## Arabidopsis thaliana ARP2 Large ribosomal subunit protein uL3y

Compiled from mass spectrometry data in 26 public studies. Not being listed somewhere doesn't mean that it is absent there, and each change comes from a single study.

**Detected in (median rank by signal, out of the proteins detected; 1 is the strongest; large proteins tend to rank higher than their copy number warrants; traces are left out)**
- mature pollen [rank 570 of 3700 (1 study)]
- embryo [rank 520 of 1900 (1 study)]
- root [rank 1600 of 6600 (5 studies, 1300 to 2500)]
- whole plant [rank 1600 of 4900 (3 studies, 1000 to 5700)]
- seedling [rank 2200 of 6000 (6 studies, 990 to 3500)]
- shoot [rank 2800 of 5300 (2 studies, 2200 to 3400)]
- leaf [rank 2400 of 3800 (2 studies, 2300 to 2500)]
- seed [rank 5100 of 7800 (1 study)]

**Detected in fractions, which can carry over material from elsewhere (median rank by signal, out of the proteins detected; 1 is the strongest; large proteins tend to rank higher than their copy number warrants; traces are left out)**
- seed, monosomes [rank 650 of 6300 (1 study)]
- leaf, cell wall [rank 390 of 2300 (1 study)]
- root, plasma membrane [rank 980 of 4800 (1 study)]

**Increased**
- seeds of Arabidopsis thaliana accession Col-0; imbibed (48 h) vs after-ripened seeds, monosomal fraction: 3× (n=3)
- 6-day-old Arabidopsis thaliana Col-0 seedlings; lincomycin vs untreated, in Col-0: 1.7× (n=3)
- Arabidopsis thaliana plants; carbon starvation vs control with carbon, in atg5 knockout: 1.5× (n=4)

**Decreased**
- roots of 15-day-old Arabidopsis thaliana seedlings; ctu2 mutant vs wild type: 8.9× (n=6)
- seeds of Arabidopsis thaliana accession Cvi-0 vs seeds of Arabidopsis thaliana accession Col-0; Cvi-0 vs Col-0, imbibed seeds, monosomal fraction: 4.4× (n=3)
- shoots of 15-day-old Arabidopsis thaliana seedlings; ctu2 mutant vs wild type: 4.7× (n=6)

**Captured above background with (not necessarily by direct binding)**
- anti-GFP pull-downs from nuclear extracts of induced inflorescences of Arabidopsis thaliana pSPL:SPL-GFP pAP1:AP1-GR ap1 cal plants at 9 days after induction vs nuclear extracts of induced inflorescences of Arabidopsis thaliana pSPL:SPL-GFP pAP1:AP1-GR ap1 cal plants at 9 days after induction; SPL-GFP anti-GFP pull-down vs input: 6.3× (n=4)
- immunoprecipitates from mitochondria-enriched fractions of Arabidopsis thaliana seedlings; RPL18 pull-down vs Col-0 control: quantified only in RPL18 IP (n=2)
- streptavidin pull-downs of biotinylated proteins from Arabidopsis thaliana seedlings expressing TurboID; ERC1-TurboID pull-down vs TurboID alone: 2.7× (n=3)